Protein composition of blood plasma from adult patients with sepsis

Plasma was collected from adult intensive-care patients in a multicenter observational cohort within 48 hours of meeting Sepsis-3 criteria. Some patients had sepsis with an active SARS-CoV-2 infection. Samples from all clinically defined severity phenotypes and both sampling days are pooled here. Whole plasma was digested without depletion of abundant proteins and measured by data-independent acquisition mass spectrometry.

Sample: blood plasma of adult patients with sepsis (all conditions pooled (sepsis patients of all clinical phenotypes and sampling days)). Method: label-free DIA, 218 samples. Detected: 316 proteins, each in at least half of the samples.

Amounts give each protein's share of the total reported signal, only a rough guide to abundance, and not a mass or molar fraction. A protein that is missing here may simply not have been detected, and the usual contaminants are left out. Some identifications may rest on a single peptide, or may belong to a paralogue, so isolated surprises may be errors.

- ALB – Albumin [290000 ppm]
- P0DOX5 – Immunoglobulin gamma-1 heavy chain [97000 ppm]
- IGHG2 – Immunoglobulin heavy constant gamma 2 [69000 ppm]
- IGKC – Immunoglobulin kappa constant [64000 ppm]
- SERPINA1 – Alpha-1-antitrypsin [60000 ppm]
- HP – Haptoglobin [55000 ppm]
- IGHA1 – Immunoglobulin heavy constant alpha 1 [30000 ppm]
- FGA – Fibrinogen alpha chain [30000 ppm]
- IGLC3 – Immunoglobulin lambda constant 3 [27000 ppm]
- P0DOX7 – Immunoglobulin kappa light chain [21000 ppm]
- FGB – Fibrinogen beta chain [17000 ppm]
- FGG – Fibrinogen gamma chain [16000 ppm]
- SERPINA3 – Alpha-1-antichymotrypsin [15000 ppm]
- APOA1 – Apolipoprotein A-I [12000 ppm]
- TF – Serotransferrin [8900 ppm]
- C3 – Complement C3 [7600 ppm]
- IGHM – Immunoglobulin heavy constant mu [7500 ppm]
- A2M – Alpha-2-macroglobulin [7100 ppm]
- HPX – Hemopexin [6900 ppm]
- IGHG4 – Immunoglobulin heavy constant gamma 4 [6800 ppm]
- P0DOX8 – Immunoglobulin lambda-1 light chain [6700 ppm]
- IGKV3-20 – Immunoglobulin kappa variable 3-20 [6700 ppm]
- IGKV3-7 – Probable non-functional immunoglobulin kappa variable 3-7 [5600 ppm]
- VTN – Vitronectin [4400 ppm]
- SERPING1 – Plasma protease C1 inhibitor [3800 ppm]
- GC – Vitamin D-binding protein [3700 ppm]
- ITIH4 – Inter-alpha-trypsin inhibitor heavy chain H4 [3500 ppm]
- IGKV3D-11 – Immunoglobulin kappa variable 3D-11 [3300 ppm]
- HBA1 – Hemoglobin subunit alpha [3100 ppm]
- SAA1 – Serum amyloid A-1 protein [3000 ppm]
- C4B – Complement C4-B [2700 ppm]
- CRP – C-reactive protein [2700 ppm]
- A1BG – Alpha-1B-glycoprotein [2700 ppm]
- HBB – Hemoglobin subunit beta [2600 ppm]
- KNG1 – Kininogen-1 [2200 ppm]
- APOE – Apolipoprotein E [1900 ppm]
- SAA2 – Serum amyloid A-2 protein [1900 ppm, found in 214 of 218]
- IGHV3-15 – Immunoglobulin heavy variable 3-15 [1900 ppm]
- APOB – Apolipoprotein B-100 [1900 ppm]
- CP – Ceruloplasmin [1500 ppm]
- LRG1 – Leucine-rich alpha-2-glycoprotein [1400 ppm]
- TTR – Transthyretin [1300 ppm]
- CFB – Complement factor B [1300 ppm]
- ORM1 – Alpha-1-acid glycoprotein 1 [1300 ppm]
- SERPINC1 – Antithrombin-III [1300 ppm]
- IGHV3-74 – Immunoglobulin heavy variable 3-74 [1200 ppm]
- APOA2 – Apolipoprotein A-II [1100 ppm]
- C9 – Complement component C9 [1100 ppm]
- IGKV4-1 – Immunoglobulin kappa variable 4-1 [1100 ppm, found in 213 of 218]
- SAA4 – Serum amyloid A-4 protein [1100 ppm]
- IGKV3D-20 – Immunoglobulin kappa variable 3D-20 [1100 ppm]
- SERPIND1 – Heparin cofactor 2 [1100 ppm]
- FN1 – Fibronectin [1000 ppm]
- ITIH2 – Inter-alpha-trypsin inhibitor heavy chain H2 [1000 ppm]
- ORM2 – Alpha-1-acid glycoprotein 2 [1000 ppm]
- CLU – Clusterin [990 ppm]
- CFH – Complement factor H [920 ppm]
- C1QB – Complement C1q subcomponent subunit B [910 ppm]
- AGT – Angiotensinogen [900 ppm]
- JCHAIN – Immunoglobulin J chain [900 ppm]
- AHSG – Alpha-2-HS-glycoprotein [900 ppm]
- P0DOX2 – Immunoglobulin alpha-2 heavy chain [900 ppm]
- APCS – Serum amyloid P-component [890 ppm]
- ITIH1 – Inter-alpha-trypsin inhibitor heavy chain H1 [860 ppm]
- IGKV2-28 – Immunoglobulin kappa variable 2-28 [850 ppm]
- PLG – Plasminogen [840 ppm]
- IGHG3 – Immunoglobulin heavy constant gamma 3 [820 ppm]
- C1QC – Complement C1q subcomponent subunit C [800 ppm]
- AMBP – Protein AMBP [740 ppm]
- IGLV7-43 – Immunoglobulin lambda variable 7-43 [720 ppm]
- C1S – Complement C1s subcomponent [710 ppm]
- IGHV6-1 – Immunoglobulin heavy variable 6-1 [710 ppm]
- P0DOX6 – Immunoglobulin mu heavy chain [680 ppm, found in 202 of 218]
- C5 – Complement C5 [680 ppm]
- IGKV1D-33 – Immunoglobulin kappa variable 1D-33 [610 ppm]
- APOM – Apolipoprotein M [590 ppm]
- PROS1 – Vitamin K-dependent protein S [540 ppm]
- IGKV1-39 – Immunoglobulin kappa variable 1-39 [540 ppm]
- IGHV3-7 – Immunoglobulin heavy variable 3-7 [530 ppm]
- IGHV4-39 – Immunoglobulin heavy variable 4-39 [520 ppm]
- APOC3 – Apolipoprotein C-III [510 ppm]
- F2 – Prothrombin [510 ppm]
- SERPINF2 – Alpha-2-antiplasmin [510 ppm]
- APOC1 – Apolipoprotein C-I [480 ppm]
- C4BPA – C4b-binding protein alpha chain [480 ppm]
- CD5L – CD5 antigen-like [470 ppm]
- APOD – Apolipoprotein D [460 ppm]
- IGLV1-47 – Immunoglobulin lambda variable 1-47 [460 ppm]
- AFM – Afamin [440 ppm]
- C1QA – Complement C1q subcomponent subunit A [430 ppm]
- CPN2 – Carboxypeptidase N subunit 2 [420 ppm]
- PON1 – Serum paraoxonase/arylesterase 1 [420 ppm]
- ITIH3 – Inter-alpha-trypsin inhibitor heavy chain H3 [410 ppm]
- ACTB – Actin, cytoplasmic 1 [400 ppm]
- APOA4 – Apolipoprotein A-IV [390 ppm]
- SERPINF1 – Pigment epithelium-derived factor [380 ppm]
- HRG – Histidine-rich glycoprotein [370 ppm]
- IGKV1-8 – Immunoglobulin kappa variable 1-8 [370 ppm]
- CFI – Complement factor I [360 ppm]
- SERPINA6 – Corticosteroid-binding globulin [360 ppm]
- IGKV3D-15 – Immunoglobulin kappa variable 3D-15 [350 ppm]
- IGLV8-61 – Immunoglobulin lambda variable 8-61 [350 ppm, found in 215 of 218]
- IGLV3-27 – Immunoglobulin lambda variable 3-27 [340 ppm]
- C6 – Complement component C6 [330 ppm]
- IGHV3-49 – Immunoglobulin heavy variable 3-49 [320 ppm, found in 216 of 218]
- GSN – Gelsolin [310 ppm]
- C8G – Complement component C8 gamma chain [300 ppm]
- LBP – Lipopolysaccharide-binding protein [300 ppm]
- IGLV3-21 – Immunoglobulin lambda variable 3-21 [290 ppm]
- C7 – Complement component C7 [280 ppm]
- RBP4 – Retinol-binding protein 4 [270 ppm]
- F12 – Coagulation factor XII [250 ppm]
- KLKB1 – Plasma kallikrein [240 ppm]
- APOC2 – Apolipoprotein C-II [230 ppm, found in 216 of 218]
- AZGP1 – Zinc-alpha-2-glycoprotein [230 ppm]
- C8A – Complement component C8 alpha chain [230 ppm]
- CPN1 – Carboxypeptidase N catalytic chain [230 ppm]
- LUM – Lumican [230 ppm]
- C2 – Complement C2 [230 ppm]
- IGLV2-8 – Immunoglobulin lambda variable 2-8 [220 ppm]
- IGLV2-14 – Immunoglobulin lambda variable 2-14 [220 ppm, found in 168 of 218]
- IGLV1-51 – Immunoglobulin lambda variable 1-51 [200 ppm, found in 216 of 218]
- C1R – Complement C1r subcomponent [200 ppm]
- HBD – Hemoglobin subunit delta [190 ppm]
- IGKV1-17 – Immunoglobulin kappa variable 1-17 [170 ppm]
- C8B – Complement component C8 beta chain [170 ppm]
- F10 – Coagulation factor X [170 ppm]
- C4A – Complement C4-A [170 ppm, found in 215 of 218]
- FCN3 – Ficolin-3 [170 ppm]
- APOL1 – Apolipoprotein L1 [160 ppm]
- LGALS3BP – Galectin-3-binding protein [160 ppm]
- CFHR1 – Complement factor H-related protein 1 [160 ppm]
- IGHV2-26 – Immunoglobulin heavy variable 2-26 [160 ppm, found in 190 of 218]
- SERPINA7 – Thyroxine-binding globulin [160 ppm]
- IGLV1-40 – Immunoglobulin lambda variable 1-40 [150 ppm, found in 214 of 218]
- P0DOX3 – Immunoglobulin delta heavy chain [150 ppm, found in 217 of 218]
- CPB2 – Carboxypeptidase B2 [150 ppm]
- VWF – von Willebrand factor [150 ppm]
- FBLN1 – Fibulin-1 [140 ppm]
- C18orf63 – Uncharacterized protein C18orf63 [140 ppm]
- ADH1C – Alcohol dehydrogenase 1C [130 ppm, found in 199 of 218]
- HSPA1A – Heat shock 70 kDa protein 1A [130 ppm, found in 118 of 218]
- IGKV2-24 – Immunoglobulin kappa variable 2-24 [130 ppm]
- IGLV4-69 – Immunoglobulin lambda variable 4-69 [130 ppm, found in 216 of 218]
- SERPINA4 – Kallistatin [120 ppm]
- HPR – Haptoglobin-related protein [120 ppm]
- IGHV5-51 – Immunoglobulin heavy variable 5-51 [120 ppm, found in 217 of 218]
- PGLYRP2 – N-acetylmuramoyl-L-alanine amidase [110 ppm]
- F9 – Coagulation factor IX [110 ppm]
- APOH – Beta-2-glycoprotein 1 [110 ppm]
- IGHV3-23 – Immunoglobulin heavy variable 3-23 [99 ppm, found in 216 of 218]
- MASP2 – Mannan-binding lectin serine protease 2 [98 ppm]
- IGKV2-30 – Immunoglobulin kappa variable 2-30 [98 ppm]
- IGFALS – Insulin-like growth factor-binding protein complex acid labile subunit [97 ppm, found in 217 of 218]
- IGKV1D-8 – Immunoglobulin kappa variable 1D-8 [97 ppm, found in 216 of 218]
- ACTC1 – Actin, alpha cardiac muscle 1 [94 ppm, found in 216 of 218]
- PPBP – Platelet basic protein [94 ppm, found in 208 of 218]
- IGKV1D-13 – Immunoglobulin kappa variable 1D-13 [90 ppm, found in 208 of 218]
- FETUB – Fetuin-B [86 ppm, found in 217 of 218]
- APOC4 – Apolipoprotein C-IV [86 ppm, found in 202 of 218]
- IGLV9-49 – Immunoglobulin lambda variable 9-49 [85 ppm, found in 195 of 218]
- IGKV1-5 – Immunoglobulin kappa variable 1-5 [83 ppm, found in 186 of 218]
- SELENOP – Selenoprotein P [80 ppm]
- IGKV1-27 – Immunoglobulin kappa variable 1-27 [79 ppm, found in 191 of 218]
- S100A9 – Protein S100-A9 [79 ppm, found in 216 of 218]
- H1-4 – Histone H1.4 [79 ppm, found in 132 of 218]
- GPLD1 – Phosphatidylinositol-glycan-specific phospholipase D [78 ppm, found in 216 of 218]
- IGLV2-18 – Immunoglobulin lambda variable 2-18 [77 ppm, found in 210 of 218]
- IGHV1-18 – Immunoglobulin heavy variable 1-18 [76 ppm]
- F5 – Coagulation factor V [74 ppm]
- GPX3 – Glutathione peroxidase 3 [74 ppm]
- IGKV1-12 – Immunoglobulin kappa variable 1-12 [73 ppm, found in 184 of 218]
- SERPINA5 – Plasma serine protease inhibitor [73 ppm]
- CFD – Complement factor D [72 ppm]
- IGHV1-2 – Immunoglobulin heavy variable 1-2 [72 ppm, found in 188 of 218]
- C1RL – Complement C1r subcomponent-like protein [69 ppm]
- CA1 – Carbonic anhydrase 1 [68 ppm, found in 217 of 218]
- ALDOB – Fructose-bisphosphate aldolase B [68 ppm, found in 189 of 218]
- MASP1 – Mannan-binding lectin serine protease 1 [67 ppm]
- F11 – Coagulation factor XI [60 ppm, found in 216 of 218]
- IGKV1-16 – Immunoglobulin kappa variable 1-16 [60 ppm, found in 217 of 218]
- PZP – Pregnancy zone protein [60 ppm, found in 204 of 218]
- ECM1 – Extracellular matrix protein 1 [59 ppm]
- IGHV1-46 – Immunoglobulin heavy variable 1-46 [58 ppm, found in 200 of 218]
- B2M – Beta-2-microglobulin [58 ppm]
- THBS1 – Thrombospondin-1 [56 ppm, found in 214 of 218]
- IGHV1-69 – Immunoglobulin heavy variable 1-69 [56 ppm]
- CFHR5 – Complement factor H-related protein 5 [53 ppm, found in 216 of 218]
- ATRN – Attractin [53 ppm]
- IGHV3-38 – Probable non-functional immunoglobulin heavy variable 3-38 [50 ppm, found in 179 of 218]
- HSPA8 – Heat shock cognate 71 kDa protein [49 ppm, found in 184 of 218]
- F13A1 – Coagulation factor XIII A chain [49 ppm, found in 216 of 218]
- S100A8 – Protein S100-A8 [49 ppm, found in 216 of 218]
- SERPINA10 – Protein Z-dependent protease inhibitor [48 ppm]
- PIGR – Polymeric immunoglobulin receptor [47 ppm, found in 217 of 218]
- IGKV1D-16 – Immunoglobulin kappa variable 1D-16 [47 ppm, found in 213 of 218]
- IGLV3-10 – Immunoglobulin lambda variable 3-10 [47 ppm, found in 217 of 218]
- GP1BA – Platelet glycoprotein Ib alpha chain [46 ppm]
- QSOX1 – Sulfhydryl oxidase 1 [45 ppm]
- CST3 – Cystatin-C [45 ppm, found in 216 of 218]
- PEBP1 – Phosphatidylethanolamine-binding protein 1 [44 ppm, found in 195 of 218]
- TGFBI – Transforming growth factor-beta-induced protein ig-h3 [44 ppm]
- CD14 – Monocyte differentiation antigen CD14 [44 ppm]
- CFL1 – Cofilin-1 [44 ppm, found in 163 of 218]
- FGL1 – Fibrinogen-like protein 1 [43 ppm, found in 211 of 218]
- IGKV6-21 – Immunoglobulin kappa variable 6-21 [42 ppm, found in 209 of 218]
- IGFBP3 – Insulin-like growth factor-binding protein 3 [40 ppm, found in 154 of 218]
- LYZ – Lysozyme C [39 ppm, found in 206 of 218]
- MST1 – Hepatocyte growth factor-like protein [38 ppm, found in 212 of 218]
- EFEMP1 – EGF-containing fibulin-like extracellular matrix protein 1 [38 ppm, found in 205 of 218]
- PRG4 – Proteoglycan 4 [38 ppm]
- ESD – S-formylglutathione hydrolase [36 ppm, found in 119 of 218]
- PLTP – Phospholipid transfer protein [36 ppm]
- HABP2 – Factor VII-activating protease [36 ppm]
- C4BPB – C4b-binding protein beta chain [34 ppm, found in 215 of 218]
- APOF – Apolipoprotein F [34 ppm, found in 216 of 218]
- IGFBP2 – Insulin-like growth factor-binding protein 2 [34 ppm]
- IGHV4-4 – Immunoglobulin heavy variable 4-4 [33 ppm, found in 201 of 218]
- FCGBP – IgGFc-binding protein [32 ppm]
- PKLR – Pyruvate kinase PKLR [31 ppm, found in 143 of 218]
- H2AC11 – Histone H2A type 1 [31 ppm, found in 165 of 218]
- ALDH1A1 – Aldehyde dehydrogenase 1A1 [29 ppm, found in 139 of 218]
- MYH9 – Myosin-9 [29 ppm, found in 199 of 218]
- LCAT – Phosphatidylcholine-sterol acyltransferase [28 ppm]
- PROZ – Vitamin K-dependent protein Z [28 ppm, found in 201 of 218]
- MAN1A1 – Mannosyl-oligosaccharide 1,2-alpha-mannosidase IA [28 ppm]
- IGKV6D-21 – Immunoglobulin kappa variable 6D-21 [28 ppm, found in 208 of 218]
- BTD – Biotinidase [28 ppm]
- SHBG – Sex hormone-binding globulin [27 ppm, found in 216 of 218]
- IGLV2-11 – Immunoglobulin lambda variable 2-11 [27 ppm, found in 159 of 218]
- FCGR3A – Low affinity immunoglobulin gamma Fc region receptor III-A [27 ppm]
- IGLV3-19 – Immunoglobulin lambda variable 3-19 [27 ppm, found in 128 of 218]
- IGHV1-8 – Immunoglobulin heavy variable 1-8 [27 ppm, found in 139 of 218]
- CLEC3B – Tetranectin [27 ppm, found in 217 of 218]
- PRDX6 – Peroxiredoxin-6 [26 ppm, found in 138 of 218]
- H2BC12 – Histone H2B type 1-K [26 ppm, found in 185 of 218]
- F13B – Coagulation factor XIII B chain [26 ppm]
- HSPA5 – Endoplasmic reticulum chaperone BiP [25 ppm, found in 214 of 218]
- PF4 – Platelet factor 4 [24 ppm, found in 186 of 218]
- IGLV3-25 – Immunoglobulin lambda variable 3-25 [24 ppm, found in 170 of 218]
- EEF1A1 – Elongation factor 1-alpha 1 [23 ppm, found in 150 of 218]
- PROC – Vitamin K-dependent protein C [23 ppm, found in 216 of 218]
- IGKV2D-29 – Immunoglobulin kappa variable 2D-29 [23 ppm, found in 174 of 218]
- FLNA – Filamin-A [23 ppm, found in 185 of 218]
- BCHE – Cholinesterase [23 ppm, found in 194 of 218]
- AGXT – Alanine--glyoxylate aminotransferase [23 ppm, found in 148 of 218]
- MBL2 – Mannose-binding protein C [22 ppm, found in 156 of 218]
- VCAM1 – Vascular cell adhesion protein 1 [22 ppm, found in 180 of 218]
- TLN1 – Talin-1 [21 ppm, found in 189 of 218]
- ASS1 – Argininosuccinate synthase [21 ppm, found in 110 of 218]
- PRDX2 – Peroxiredoxin-2 [20 ppm]
- YWHAZ – 14-3-3 protein zeta/delta [19 ppm, found in 200 of 218]
- HGFAC – Hepatocyte growth factor activator serine protease [19 ppm, found in 202 of 218]
- LPA – Apolipoprotein(a) [19 ppm, found in 170 of 218]
- SOD3 – Extracellular superoxide dismutase [Cu-Zn] [19 ppm, found in 191 of 218]
- CNDP1 – Beta-Ala-His dipeptidase [18 ppm, found in 193 of 218]
- ADIPOQ – Adiponectin [17 ppm, found in 201 of 218]
- LDHB – L-lactate dehydrogenase B chain [16 ppm]
- HSP90AA1 – Heat shock protein HSP 90-alpha [16 ppm, found in 157 of 218]
- ITGA2B – Integrin alpha-IIb [16 ppm, found in 151 of 218]
- CA2 – Carbonic anhydrase 2 [16 ppm, found in 197 of 218]
- H4C1 – Histone H4 [15 ppm, found in 156 of 218]
- IGHV3-72 – Immunoglobulin heavy variable 3-72 [15 ppm, found in 179 of 218]
- LDHA – L-lactate dehydrogenase A chain [15 ppm, found in 187 of 218]
- CHI3L1 – Chitinase-3-like protein 1 [14 ppm, found in 118 of 218]
- GSTO1 – Glutathione S-transferase omega-1 [14 ppm, found in 215 of 218]
- IGLV6-57 – Immunoglobulin lambda variable 6-57 [14 ppm, found in 182 of 218]
- IGHV4-34 – Immunoglobulin heavy variable 4-34 [14 ppm, found in 115 of 218]
- TUBA1B – Tubulin alpha-1B chain [13 ppm, found in 165 of 218]
- MSN – Moesin [13 ppm, found in 199 of 218]
- CTSD – Cathepsin D [12 ppm, found in 204 of 218]
- IGFBP4 – Insulin-like growth factor-binding protein 4 [12 ppm, found in 127 of 218]
- MB – Myoglobin [12 ppm, found in 160 of 218]
- VCL – Vinculin [12 ppm, found in 199 of 218]
- ENO1 – Alpha-enolase [12 ppm, found in 147 of 218]
- PFN1 – Profilin-1 [12 ppm, found in 158 of 218]
- GAPDH – Glyceraldehyde-3-phosphate dehydrogenase [12 ppm, found in 156 of 218]
- PTGDS – Prostaglandin-H2 D-isomerase [12 ppm, found in 119 of 218]
- VSIG4 – V-set and immunoglobulin domain-containing protein 4 [11 ppm, found in 188 of 218]
- IGHV3-30 – Immunoglobulin heavy variable 3-30 [10 ppm, found in 122 of 218]
- TFRC – Transferrin receptor protein 1 [10 ppm, found in 211 of 218]
- B4GALT5 – Beta-1,4-galactosyltransferase 5 [10 ppm, found in 217 of 218]
- ALDOA – Fructose-bisphosphate aldolase A [9.6 ppm, found in 203 of 218]
- CAT – Catalase [9.6 ppm, found in 180 of 218]
- CDH5 – Cadherin-5 [9 ppm, found in 208 of 218]
- SELL – L-selectin [8.8 ppm, found in 111 of 218]
- CALR – Calreticulin [8.3 ppm, found in 125 of 218]
- PRTN3 – Myeloblastin [8.1 ppm, found in 193 of 218]
- TUBB – Tubulin beta chain [8 ppm, found in 130 of 218]
- TALDO1 – Transaldolase [7.6 ppm, found in 157 of 218]
- PEPD – Xaa-Pro dipeptidase [7.3 ppm, found in 175 of 218]
- LCN2 – Neutrophil gelatinase-associated lipocalin [7.1 ppm, found in 141 of 218]
- TKT – Transketolase [7.1 ppm, found in 206 of 218]
- ACTN1 – Alpha-actinin-1 [7.1 ppm, found in 149 of 218]
- HPD – 4-hydroxyphenylpyruvate dioxygenase [6.8 ppm, found in 149 of 218]
- RAP1B – Ras-related protein Rap-1b [6.7 ppm, found in 159 of 218]
- YWHAQ – 14-3-3 protein theta [6.1 ppm, found in 198 of 218]
- SOD2 – Superoxide dismutase [Mn], mitochondrial [5.4 ppm, found in 114 of 218]
- HSP90B1 – Endoplasmin [5.1 ppm, found in 117 of 218]
- LAMP2 – Lysosome-associated membrane glycoprotein 2 [4.8 ppm, found in 118 of 218]
- PDIA3 – Protein disulfide-isomerase A3 [3.9 ppm, found in 135 of 218]
- UGP2 – UTP--glucose-1-phosphate uridylyltransferase [3.5 ppm, found in 145 of 218]
- TAGLN2 – Transgelin-2 [2.8 ppm, found in 114 of 218]
- ICOSLG – ICOS ligand [2.8 ppm, found in 199 of 218]
- CORO1A – Coronin-1A [2.8 ppm, found in 183 of 218]
- SELENBP1 – Methanethiol oxidase [2.6 ppm, found in 123 of 218]
- CAMP – Cathelicidin antimicrobial peptide [2.6 ppm, found in 116 of 218]
- HSP90AB1 – Heat shock protein HSP 90-beta [2 ppm, found in 158 of 218]
- COL6A1 – Collagen alpha-1(VI) chain [1.9 ppm, found in 116 of 218]
- PRDX1 – Peroxiredoxin-1 [1.9 ppm, found in 157 of 218]
- ZYX – Zyxin [1.9 ppm, found in 120 of 218]
- P4HB – Protein disulfide-isomerase [1.6 ppm, found in 130 of 218]
- PSMA4 – Proteasome subunit alpha type-4 [1.5 ppm, found in 109 of 218]
- PSMA5 – Proteasome subunit alpha type-5 [1.3 ppm, found in 135 of 218]
- WARS1 – Tryptophan--tRNA ligase, cytoplasmic [1.2 ppm, found in 110 of 218]
- EIF5A – Eukaryotic translation initiation factor 5A-1 [0.61 ppm, found in 111 of 218]

Albumin, immunoglobulins and fibrinogen chains lead the list, as expected for undepleted plasma. Acute-phase reactants are prominent: alpha-1-antitrypsin, haptoglobin and alpha-1-antichymotrypsin rank near the top, while serum amyloid A-1 and A-2 and C-reactive protein appear further down at about 0.2-0.3%, which fits systemic inflammation. Hemoglobin chains also appear and may partly reflect hemolysis during sample handling. Values are shares of total protein intensity, not absolute amounts, and the replicates include repeated samples from the same patients.